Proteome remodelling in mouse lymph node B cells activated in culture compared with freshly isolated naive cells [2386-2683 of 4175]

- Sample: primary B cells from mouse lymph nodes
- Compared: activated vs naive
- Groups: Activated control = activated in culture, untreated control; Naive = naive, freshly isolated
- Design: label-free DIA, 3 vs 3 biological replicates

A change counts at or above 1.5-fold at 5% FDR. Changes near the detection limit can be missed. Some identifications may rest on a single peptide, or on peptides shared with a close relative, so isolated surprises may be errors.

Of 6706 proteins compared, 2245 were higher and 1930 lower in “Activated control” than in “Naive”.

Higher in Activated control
Activator of basal transcription 1 (Abt1): 2.6-fold, q=9e-06; Q3WD repeat domain 36 (Wdr36): 2.6-fold, q=2e-06; Eukaryotic translation initiation factor 3 subunit K (Eif3k): 2.6-fold, q=0.0001; NADPH-dependent diflavin oxidoreductase 1 (Ndor1): 2.6-fold, q=0.003; Dolichyl pyrophosphate Glc1Man9GlcNAc2 alpha-1,3-glucosyltransferase (Alg8): 2.6-fold, q=0.0001; Q8Processing of 1, ribonuclease P/MRP family, (S. cerevisiae) (Pop1): 2.6-fold, q=3e-06; Tyrosine--tRNA ligase, cytoplasmic (Yars1): 2.6-fold, q=2e-06; TSC22 domain family protein 2 (Tsc22d2): 2.6-fold, q=0.0003; Stalled ribosome sensor GCN1 (Gcn1): 2.6-fold, q=1e-06; Phosphatidylglycerophosphatase and protein-tyrosine phosphatase 1 (Ptpmt1): 2.6-fold, q=0.02; StAR-related lipid transfer protein 7, mitochondrial (Stard7): 2.6-fold, q=0.0004; Cytochrome P450 20A1 (Cyp20a1): 2.6-fold, q=1e-05; RWD domain-containing protein 4 (Rwdd4): 2.6-fold, q=0.0002; Small ribosomal subunit protein uS15 (Rps13): 2.6-fold, q=2e-06; WD repeat-containing protein 74 (Wdr74): 2.5-fold, q=4e-06; Importin subunit alpha-7 (Kpna6): 2.5-fold, q=2e-05; 40S small subunit processome assembly factor 1 (Fsaf1): 2.5-fold, q=4e-05.
T-complex protein 1 subunit beta (Cct2): 2.5-fold, q=1e-06; Protein PBDC1 (Pbdc1): 2.5-fold, q=1e-05; Nucleolar pre-ribosomal-associated protein 1 (Urb1): 2.5-fold, q=9e-06; Transcription factor JunD (Jund): 2.5-fold, q=2e-05; Bifunctional phosphoribosylaminoimidazole carboxylase/phosphoribosylaminoimidazole succinocarboxamide synthetase (Paics): 2.5-fold, q=3e-06; Large ribosomal subunit protein uL1m (Mrpl1): 2.5-fold, q=0.0002; Large ribosomal subunit protein mL43 (Mrpl43): 2.5-fold, q=0.001; F-box only protein 28 (Fbxo28): 2.5-fold, q=0.0001; Stress-70 protein, mitochondrial (Hspa9): 2.5-fold, q=1e-06; Importin-5 (Ipo5): 2.5-fold, q=8e-06; Small ribosomal subunit protein eS24 (Rps24): 2.5-fold, q=2e-06; N-acetylneuraminate (7)9-O-acetyltransferase (Casd1): 2.5-fold, q=0.04; 60 kDa heat shock protein, mitochondrial (Hspd1): 2.5-fold, q=6e-06; Small ribosomal subunit protein eS12 (Rps12): 2.5-fold, q=4e-05; Major vault protein (Mvp): 2.5-fold, q=3e-06; Copper transport protein ATOX1 (Atox1): 2.5-fold, q=0.0004; Mothers against decapentaplegic homolog 1 (Smad1): 2.5-fold, q=0.001.
Protein-lysine N-trimethyltransferase SMYD5 (Smyd5): 2.5-fold, q=8e-06; Endoplasmin (Hsp90b1): 2.5-fold, q=3e-06; CLIP-associating protein 1 (Clasp1): 2.5-fold, q=4e-05; Putative GTP-binding protein 6 (Gtpbp6): 2.5-fold, q=0.003; RecQ-mediated genome instability protein 1 (Rmi1): 2.5-fold, q=0.004; Phenylalanine--tRNA ligase, mitochondrial (Fars2): 2.5-fold, q=0.002; Mitochondrial intermediate peptidase (Mipep): 2.5-fold, q=0.02; Sigma intracellular receptor 2 (Tmem97): 2.5-fold, q=0.001; Polyhomeotic-like protein 2 (Phc2): 2.5-fold, q=8e-06; Pentatricopeptide repeat-containing protein 1, mitochondrial (Ptcd1): 2.5-fold, q=0.0001; Cyclin-dependent kinase 7 (Cdk7): 2.5-fold, q=4e-06; Diphthine--ammonia ligase (Dph6): 2.5-fold, q=7e-05; ARF GTPase-activating protein GIT1 (Git1): 2.5-fold, q=0.0002; Ribosomal biogenesis protein LAS1L (Las1l): 2.5-fold, q=2e-06; RNA-binding protein FXR2 (Fxr2): 2.5-fold, q=2e-05; Small ribosomal subunit protein uS7m (Mrps7): 2.5-fold, q=2e-05; Mitochondrial import inner membrane translocase subunit TIM16 (Pam16): 2.5-fold, q=0.001.
Small ribosomal subunit protein uS19 (Rps15): 2.5-fold, q=0.0001; Small ribosomal subunit protein mS26 (Mrps26): 2.5-fold, q=2e-05; HCLS1-associated protein X-1 (Hax1): 2.5-fold, q=0.007; Nucleolar protein 10 (Nol10): 2.5-fold, q=6e-06; Diphthine methyl ester synthase (Dph5): 2.5-fold, q=0.001; Stannin (Snn): 2.5-fold, q=0.001; Ribosomal RNA-processing protein 7 homolog A (Rrp7a): 2.5-fold, q=3e-05; Small ribosomal subunit protein RACK1 (Rack1): 2.5-fold, q=6e-06; Cytochrome c oxidase assembly protein COX20, mitochondrial (Cox20): 2.5-fold, q=0.0002; Complement factor B (Cfb): 2.5-fold, q=0.001; Zinc finger protein 593 (Znf593): 2.5-fold, q=6e-05; PSME3-interacting protein (Psme3ip1): 2.4-fold, q=0.0005; 2-(3-amino-3-carboxypropyl)histidine synthase subunit 1 (Dph1): 2.4-fold, q=3e-05; 60S ribosome subunit biogenesis protein NIP7 homolog (Nip7): 2.4-fold, q=8e-06; DNA-directed RNA polymerase I subunit RPA49 (Polr1e): 2.4-fold, q=0.0002; Centrosomal protein of 152 kDa (Cep152): 2.4-fold, q=0.0004; E3 ubiquitin ligase Rnf121 (Rnf121): 2.4-fold, q=0.0005.
Zinc transporter 6 (Slc30a6): 2.4-fold, q=0.0002; Polyadenylate-binding protein 1 (Pabpc1): 2.4-fold, q=9e-06; Ran GTPase-activating protein 1 (Rangap1): 2.4-fold, q=5e-06; ATP-binding cassette sub-family D member 3 (Abcd3): 2.4-fold, q=0.009; Mitochondrial import inner membrane translocase subunit Tim10 (Timm10): 2.4-fold, q=7e-06; Transmembrane channel-like protein 6 (Tmc6): 2.4-fold, q=0.008; Huntingtin-interacting protein K (Hypk): 2.4-fold, q=7e-06; Proteasome subunit beta type-7 (Psmb7): 2.4-fold, q=2e-05; Coiled-coil domain-containing protein 43 (Ccdc43): 2.4-fold, q=0.0008; Lysosome-associated membrane glycoprotein 2 (Lamp2): 2.4-fold, q=2e-05; Transforming growth factor beta-1 proprotein (Tgfb1): 2.4-fold, q=0.0001; Guanine nucleotide exchange factor VAV3 (Vav3): 2.4-fold, q=0.002; Craniofacial development protein 1 (Cfdp1): 2.4-fold, q=6e-05; Calcium and integrin-binding protein 1 (Cib1): 2.4-fold, q=0.0002; Small ribosomal subunit protein eS17 (Rps17): 2.4-fold, q=2e-05; Glutamine--fructose-6-phosphate aminotransferase [isomerizing] 1 (Gfpt1): 2.4-fold, q=2e-05; Insulin-degrading enzyme (Ide): 2.4-fold, q=0.0002.
Pseudouridylate synthase PUS7L (Pus7l): 2.4-fold, q=1e-05; 14-3-3 protein epsilon (Ywhae): 2.4-fold, q=3e-06; Protein Smaug homolog 2 (Samd4b): 2.4-fold, q=0.007; T-complex protein 1 subunit zeta (Cct6a): 2.4-fold, q=2e-06; Thioredoxin reductase 3 (Txnrd3): 2.4-fold, q=0.0005; Ankyrin repeat and IBR domain-containing protein 1 (Ankib1): 2.4-fold, q=0.03; Ubiquitin-conjugating enzyme E2 R2 (Ube2r2): 2.4-fold, q=0.0003; Arrestin domain-containing protein 1 (Arrdc1): 2.4-fold, q=0.0001; Large ribosomal subunit protein bL19m (Mrpl19): 2.4-fold, q=8e-06; Glycerophosphodiester phosphodiesterase 1 (Gde1): 2.4-fold, q=0.003; Large ribosomal subunit protein mL41 (Mrpl41): 2.4-fold, q=2e-05; Obg-like ATPase 1 (Ola1): 2.4-fold, q=3e-06; CD2 antigen cytoplasmic tail-binding protein 2 (Cd2bp2): 2.4-fold, q=2e-05; Costars family protein ABRACL (Abracl): 2.4-fold, q=0.0009; Protein phosphatase EYA3 (Eya3): 2.4-fold, q=5e-05; Endoplasmic reticulum chaperone BiP (Hspa5): 2.4-fold, q=3e-06; Zinc finger protein ZPR1 (Zpr1): 2.4-fold, q=1e-05.
ELKS/Rab6-interacting/CAST family member 1 (Erc1): 2.4-fold, q=0.0007; Nuclear pore glycoprotein p62 (Nup62): 2.4-fold, q=1e-05; Protein CUSTOS (Custos): 2.4-fold, q=2e-05; Neurolysin, mitochondrial (Nln): 2.4-fold, q=3e-05; Probable U3 small nucleolar RNA-associated protein 11 (Utp11): 2.4-fold, q=1e-05; T-complex protein 1 subunit gamma (Cct3): 2.4-fold, q=1e-06; N-alpha-acetyltransferase 10 (Naa10): 2.4-fold, q=6e-06; Cytochrome b5 type B (Cyb5b): 2.4-fold, q=1e-05; Charged multivesicular body protein 7 (Chmp7): 2.4-fold, q=0.0003; WD repeat-containing protein 46 (Wdr46): 2.4-fold, q=2e-05; Nuclear autoantigenic sperm protein (Nasp): 2.4-fold, q=4e-05; Ubiquitin carboxyl-terminal hydrolase 19 (Usp19): 2.4-fold, q=7e-06; Nuclear envelope pore membrane protein POM 121 (Pom121): 2.4-fold, q=9e-06; Protein FAM76A (Fam76a): 2.4-fold, q=0.01; YTH domain-containing family protein 3 (Ythdf3): 2.4-fold, q=6e-06; Transport and Golgi organization protein 1 homolog (Mia3): 2.4-fold, q=7e-06; Zinc finger Ran-binding domain-containing protein 2 (Zranb2): 2.4-fold, q=2e-05.
Interleukin-1 receptor accessory protein (Il1rap): 2.4-fold, q=0.002; Sodium/potassium-transporting ATPase subunit beta-3 (Atp1b3): 2.4-fold, q=6e-06; Zinc transporter ZIP10 (Slc39a10): 2.3-fold, q=0.04; Sterol-4-alpha-carboxylate 3-dehydrogenase, decarboxylating (Nsdhl): 2.3-fold, q=1e-05; Q6Polyadenylate-binding protein (Pabpc4): 2.3-fold, q=2e-05; Little elongation complex subunit 2 (Ice2): 2.3-fold, q=0.003; Diacylglycerol kinase delta (Dgkd): 2.3-fold, q=0.0003; Protein canopy homolog 2 (Cnpy2): 2.3-fold, q=2e-05; TATA box-binding protein-associated factor RNA polymerase I subunit B (Taf1b): 2.3-fold, q=0.0002; Actin-histidine N-methyltransferase (Setd3): 2.3-fold, q=5e-05; Serine/threonine-protein kinase N2 (Pkn2): 2.3-fold, q=0.0001; Mitochondrial pyruvate carrier 2 (Mpc2): 2.3-fold, q=0.001; Large ribosomal subunit protein uL24 (Rpl26): 2.3-fold, q=0.0001; Dual E2 ubiquitin-conjugating enzyme/E3 ubiquitin-protein ligase BIRC6 (Birc6): 2.3-fold, q=7e-06; Sodium/potassium-transporting ATPase subunit alpha-1 (Atp1a1): 2.3-fold, q=4e-05; Protein PRRC2A (Prrc2a): 2.3-fold, q=4e-06; DNA-directed RNA polymerase III subunit RPC6 (Polr3f): 2.3-fold, q=4e-05.
Tyrosine-protein kinase JAK2 (Jak2): 2.3-fold, q=0.008; Vacuolar ATPase assembly protein VMA12 (Vma12): 2.3-fold, q=5e-05; Transmembrane protein 214 (Tmem214): 2.3-fold, q=1e-05; Prohibitin 1 (Phb1): 2.3-fold, q=3e-06; CD166 antigen (Alcam): 2.3-fold, q=0.0004; Histone chaperone ASF1A (Asf1a): 2.3-fold, q=0.0005; General transcription factor IIE subunit 1 (Gtf2e1): 2.3-fold, q=1e-05; Leucine zipper transcription factor-like protein 1 (Lztfl1): 2.3-fold, q=0.0001; Peptidyl-prolyl cis-trans isomerase FKBP8 (Fkbp8): 2.3-fold, q=1e-05; 10 kDa heat shock protein, mitochondrial (Hspe1): 2.3-fold, q=7e-06; Nuclear valosin-containing protein-like (Nvl): 2.3-fold, q=4e-06; Leucine-rich repeat-containing protein 40 (Lrrc40): 2.3-fold, q=0.0005; Peroxisomal ATPase PEX1 (Pex1): 2.3-fold, q=0.003.

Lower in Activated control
Carnitine O-palmitoyltransferase 2, mitochondrial (Cpt2): 2.3-fold, q=2e-05; Bridging integrator 2 (Bin2): 2.3-fold, q=7e-06; Ribose-5-phosphate isomerase (Rpia): 2.3-fold, q=4e-06; Ras-related protein Rab-5B (Rab5b): 2.3-fold, q=2e-05; Interleukin-1 receptor-associated kinase-like 2 (Irak2): 2.3-fold, q=0.001; Putative hydrolase DDAH2 (Ddah2): 2.2-fold, q=0.0006; Regulation of nuclear pre-mRNA domain-containing protein 1B (Rprd1b): 2.2-fold, q=4e-05; DNA fragmentation factor subunit alpha (Dffa): 2.2-fold, q=0.0001; Protein arginine N-methyltransferase 9 (Prmt9): 2.2-fold, q=7e-05; CD81 antigen (Cd81): 2.2-fold, q=0.0003; 4'-phosphopantetheine phosphatase (Pank4): 2.2-fold, q=0.0009; Profilin-1 (Pfn1): 2.2-fold, q=3e-06; SNF-related serine/threonine-protein kinase (Snrk): 2.2-fold, q=0.01; AP-1 complex subunit gamma-like 2 (Ap1g2): 2.2-fold, q=4e-06; WD repeat-containing protein 91 (Wdr91): 2.2-fold, q=2e-05; Glucocorticoid receptor (Nr3c1): 2.2-fold, q=1e-05; Histone H1.2 (H1-2): 2.2-fold, q=3e-05; Mitogen-activated protein kinase 3 (Mapk3): 2.2-fold, q=5e-05; MLX-interacting protein (Mlxip): 2.2-fold, q=0.001; Inhibitor of nuclear factor kappa-B kinase subunit beta (Ikbkb): 2.2-fold, q=9e-06; DNA-binding protein Rfx5 (Rfx5): 2.2-fold, q=0.0004; E3 ubiquitin-protein ligase ZNRF2 (Znrf2): 2.2-fold, q=0.01; Tripartite motif-containing protein 30A (Trim30a): 2.2-fold, q=0.0005; MPN domain-containing protein (Mpnd): 2.2-fold, q=0.003; Gamma-tubulin complex component 3 (Tubgcp3): 2.2-fold, q=3e-05; Galectin-3 (Lgals3): 2.2-fold, q=0.002; DAZ-associated protein 1 (Dazap1): 2.2-fold, q=1e-05; U6 snRNA-associated Sm-like protein LSm6 (Lsm6): 2.2-fold, q=9e-05; Calpain small subunit 1 (Capns1): 2.2-fold, q=0.006.
rRNA methyltransferase 1, mitochondrial (Mrm1): 2.2-fold, q=0.0002; Hydroxymethylglutaryl-CoA lyase, mitochondrial (Hmgcl): 2.2-fold, q=0.0003; Zinc finger CCCH domain-containing protein 4 (Zc3h4): 2.2-fold, q=0.0002; Protein kinase C and casein kinase substrate in neurons protein 1 (Pacsin1): 2.2-fold, q=2e-05; Ubiquitin-associated domain-containing protein 2 (Ubac2): 2.2-fold, q=0.001; Transcription regulator protein BACH2 (Bach2): 2.2-fold, q=9e-05; D3Transcriptional adaptor 2B (Tada2b): 2.2-fold, q=0.0005; AF4/FMR2 family member 3 (Aff3): 2.2-fold, q=0.0002; Transcriptional regulator QRICH1 (Qrich1): 2.2-fold, q=6e-06; Leucine-rich repeat and calponin homology domain-containing protein 1 (Lrch1): 2.2-fold, q=1e-05; 2',3'-cyclic-nucleotide 3'-phosphodiesterase (Cnp): 2.2-fold, q=5e-06; Tumor protein D52 (Tpd52): 2.2-fold, q=1e-05; Riboflavin kinase (Rfk): 2.2-fold, q=0.0006; Succinate--CoA ligase [ADP/GDP-forming] subunit alpha, mitochondrial (Suclg1): 2.2-fold, q=4e-05; Succinate dehydrogenase [ubiquinone] iron-sulfur subunit, mitochondrial (Sdhb): 2.2-fold, q=5e-06; Leucine-rich repeat protein SHOC-2 (Shoc2): 2.2-fold, q=0.0002; DENN domain-containing protein 5B (Dennd5b): 2.2-fold, q=0.0002; PAN2-PAN3 deadenylation complex subunit Pan3 (Pan3): 2.2-fold, q=0.0008; Ubiquitin-conjugating enzyme E2 H (Ube2h): 2.2-fold, q=0.0001; Zinc finger protein 143 (Znf143): 2.2-fold, q=0.009; BRISC and BRCA1-A complex member 2 (Babam2): 2.2-fold, q=4e-05; Centrosomal protein of 135 kDa (Cep135): 2.2-fold, q=1e-05; DENN domain-containing protein 1A (Dennd1a): 2.2-fold, q=0.004; Arf-GAP with coiled-coil, ANK repeat and PH domain-containing protein 1 (Acap1): 2.2-fold, q=2e-06; Transmembrane protein 230 (Tmem230): 2.2-fold, q=0.002; LYR motif-containing protein 4 (Lyrm4): 2.2-fold, q=0.02; Transmembrane protein 120A (Tmem120a): 2.2-fold, q=0.01; Bromodomain-containing protein 9 (Brd9): 2.2-fold, q=0.04; Aflatoxin B1 aldehyde reductase member 2 (Akr7a2): 2.2-fold, q=7e-06.
mRNA export factor (Rae1): 2.2-fold, q=1e-05; Annexin A5 (Anxa5): 2.2-fold, q=3e-06; AMSH-like protease (Stambpl1): 2.2-fold, q=0.02; Malonyl-CoA-acyl carrier protein transacylase, mitochondrial (Mcat): 2.2-fold, q=0.001; Protein NipSnap homolog 2 (Nipsnap2): 2.2-fold, q=4e-05; FH1/FH2 domain-containing protein 1 (Fhod1): 2.2-fold, q=1e-05; Dual specificity mitogen-activated protein kinase kinase 6 (Map2k6): 2.2-fold, q=0.001; Spatacsin (Spg11): 2.2-fold, q=5e-05; Zinc finger MYM-type protein 2 (Zmym2): 2.2-fold, q=1e-05; Phostensin (Ppp1r18): 2.2-fold, q=3e-05; Lysosomal protective protein (Ctsa): 2.2-fold, q=1e-05; Ufm1-specific protease 1 (Ufsp1): 2.2-fold, q=0.01; Sideroflexin-3 (Sfxn3): 2.2-fold, q=4e-05; Dihydroxyacetone phosphate acyltransferase (Gnpat): 2.2-fold, q=2e-05; MICOS complex subunit MIC13 (Micos13): 2.2-fold, q=0.008; Protein canopy homolog 4 (Cnpy4): 2.2-fold, q=6e-05; Sorbitol dehydrogenase (Sord): 2.2-fold, q=0.0002; TBC domain-containing protein kinase-like protein (Tbck): 2.2-fold, q=0.002; Dual specificity protein kinase CLK4 (Clk4): 2.1-fold, q=0.007; Biotinidase (Btd): 2.1-fold, q=0.005; Coiled-coil domain-containing protein 69 (Ccdc69): 2.1-fold, q=0.03; Calcium-independent phospholipase A2-gamma (Pnpla8): 2.1-fold, q=0.002; Thy-1 membrane glycoprotein (Thy1): 2.1-fold, q=0.003; Nuclear transcription factor Y subunit gamma (Nfyc): 2.1-fold, q=9e-05; Histone acetyltransferase KAT6A (Kat6a): 2.1-fold, q=0.0006; Thioredoxin-related transmembrane protein 4 (Tmx4): 2.1-fold, q=0.0002; Selenide, water dikinase 1 (Sephs1): 2.1-fold, q=4e-05; Transforming protein RhoA (Rhoa): 2.1-fold, q=4e-06; RNA-binding protein FUS (Fus): 2.1-fold, q=2e-05.
Q91V-type proton ATPase subunit a (Tcirg1): 2.1-fold, q=0.0001; GTPase IMAP family member 5 (Gimap5): 2.1-fold, q=9e-06; A-kinase anchor protein 10, mitochondrial (Akap10): 2.1-fold, q=0.003; Mitotic-spindle organizing protein 2 (Mzt2): 2.1-fold, q=0.003; Baculoviral IAP repeat-containing protein 2 (Birc2): 2.1-fold, q=0.0003; COP9 signalosome complex subunit 7b (Cops7b): 2.1-fold, q=0.0003; Actin-related protein 5 (Actr5): 2.1-fold, q=8e-05; Serine-protein kinase ATM (Atm): 2.1-fold, q=7e-05; Hypermethylated in cancer 2 protein (Hic2): 2.1-fold, q=0.008; Ezrin (Ezr): 2.1-fold, q=5e-05; F-BAR and double SH3 domains protein 2 (Fchsd2): 2.1-fold, q=0.002; Centrosomal protein of 170 kDa (Cep170): 2.1-fold, q=4e-05; Acylphosphatase-1 (Acyp1): 2.1-fold, q=1e-05; Metastasis-associated protein MTA3 (Mta3): 2.1-fold, q=6e-06; Carbonic anhydrase 2 (Ca2): 2.1-fold, q=0.0003; Telomere-associated protein RIF1 (Rif1): 2.1-fold, q=0.0007; Epsin-1 (Epn1): 2.1-fold, q=0.0001; Ig kappa chain V-II region 7S34.1 (P01630): 2.1-fold, q=0.0008; ADP-ribosylation factor-like protein 8B (Arl8b): 2.1-fold, q=2e-05; Calcium/calmodulin-dependent protein kinase kinase 2 (Camkk2): 2.1-fold, q=0.0006; Pre-mRNA-splicing factor 38B (Prpf38b): 2.1-fold, q=6e-06; Histone-lysine N-methyltransferase SETD7 (Setd7): 2.1-fold, q=0.004; Inositol polyphosphate 5-phosphatase K (Inpp5k): 2.1-fold, q=0.0007; Dual specificity protein phosphatase 3 (Dusp3): 2.1-fold, q=6e-05; Parathymosin (Ptms): 2.1-fold, q=0.0001; Annexin A11 (Anxa11): 2.1-fold, q=5e-06; SR-related and CTD-associated factor 4 (Scaf4): 2.1-fold, q=5e-05; WD repeat domain phosphoinositide-interacting protein 2 (Wipi2): 2.1-fold, q=0.003; Lipase maturation factor 1 (Lmf1): 2.1-fold, q=0.0006.
Single-strand selective monofunctional uracil DNA glycosylase (Smug1): 2.1-fold, q=0.0001; Dipeptidyl peptidase 8 (Dpp8): 2.1-fold, q=0.005; Tumor necrosis factor alpha-induced protein 3 (Tnfaip3): 2.1-fold, q=4e-05; Lysine-specific demethylase 6A (Kdm6a): 2.1-fold, q=0.02; GTP:AMP phosphotransferase AK3, mitochondrial (Ak3): 2.1-fold, q=7e-06; Ig lambda-1 chain C region (Iglc1): 2.1-fold, q=0.0004; Rab GDP dissociation inhibitor alpha (Gdi1): 2.1-fold, q=9e-06; Glutamyl-tRNA(Gln) amidotransferase subunit B, mitochondrial (Gatb): 2.1-fold, q=0.002; SID1 transmembrane family member 2 (Sidt2): 2.1-fold, q=0.004; Gamma-tubulin complex component 4 (Tubgcp4): 2.1-fold, q=0.008; Methylthioribulose-1-phosphate dehydratase (Apip): 2.1-fold, q=1e-05; E3 ubiquitin-protein ligase Jade-2 (Jade2): 2.1-fold, q=5e-05; Complement C4-B (C4b): 2.1-fold, q=0.003; Actin-related protein 2/3 complex subunit 5-like protein (Arpc5l): 2.1-fold, q=0.0001; Serine/threonine-protein kinase 17B (Stk17b): 2.1-fold, q=9e-06; BTB/POZ domain-containing protein KCTD12 (Kctd12): 2.1-fold, q=3e-05; Pleckstrin homology domain-containing family F member 2 (Plekhf2): 2.1-fold, q=3e-05; Ribosomal protein S6 kinase beta-2 (Rps6kb2): 2.1-fold, q=0.0005; E3 ubiquitin-protein ligase MYCBP2 (Mycbp2): 2.1-fold, q=0.0003; Phospholipid-transporting ATPase IA (Atp8a1): 2.1-fold, q=0.0003; Ig kappa chain V-VI region NQ2-17.4.1 (P04940): 2.1-fold, q=0.003; Ribosomal protein S6 kinase alpha-4 (Rps6ka4): 2.1-fold, q=0.0001; Lysine-specific demethylase 5A (Kdm5a): 2.1-fold, q=8e-05; Peroxisomal acyl-coenzyme A oxidase 3 (Acox3): 2.1-fold, q=2e-05; Rho GTPase-activating protein 27 (Arhgap27): 2.1-fold, q=4e-05; ADP-ribosylation factor-binding protein GGA1 (Gga1): 2.1-fold, q=2e-05; Murinoglobulin-1 (Mug1): 2.1-fold, q=0.03; Protein NDRG1 (Ndrg1): 2.1-fold, q=0.009; Anoctamin-10 (Ano10): 2.1-fold, q=0.0005.
Patatin-like phospholipase domain-containing protein 7 (Pnpla7): 2.1-fold, q=0.008; Phosphatidylcholine transfer protein (Pctp): 2.1-fold, q=0.004; mRNA (2'-O-methyladenosine-N(6)-)-methyltransferase (Pcif1): 2.1-fold, q=1e-05; Friend leukemia integration 1 transcription factor (Fli1): 2.1-fold, q=2e-05.